# Centromere protein V-like protein 3 (CENPVL3), Homo sapiens

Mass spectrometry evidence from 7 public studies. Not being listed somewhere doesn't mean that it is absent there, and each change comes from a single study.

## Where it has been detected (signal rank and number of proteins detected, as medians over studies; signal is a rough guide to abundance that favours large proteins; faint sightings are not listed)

• T-REx-293 cells [rank 1200 of 8900 (1 study)]
• choroid plexus organoids [rank 1600 of 6300 (1 study)]
• MEG-01 cells [rank 2500 of 7400 (1 study)]
• neural progenitor cells [rank 3300 of 5700 (1 study)]
• double-positive cells [rank 3500 of 5800 (1 study)]
• neurons [rank 3500 of 5800 (1 study)]
• telencephalic organoids [rank 3900 of 5900 (1 study)]

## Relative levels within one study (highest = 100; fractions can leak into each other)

• induced pluripotent stem cells 100

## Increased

• day 3 of neuronal differentiation vs undifferentiated iPSCs — human KOLF2.1J iPSCs differentiated into neurons in culture — 1.6× (n=5)
• day 7 of neuronal differentiation vs undifferentiated iPSCs — human KOLF2.1J iPSCs differentiated into neurons in culture — 1.7× (n=5)

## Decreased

• day 14 of neuronal differentiation vs undifferentiated iPSCs — human KOLF2.1J iPSCs differentiated into neurons in culture — 2.3× (n=5)

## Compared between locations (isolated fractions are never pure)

• HUVECs vs iPSCs — Homo sapiens — quantified only in iPSC (n=3)

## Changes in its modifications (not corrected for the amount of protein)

• S90 phosphorylation (A0A0U1RRI6): 8 days vs 0 min of differentiation — human pluripotent stem cells differentiating into cerebral organoids — 1.4× higher (n=4)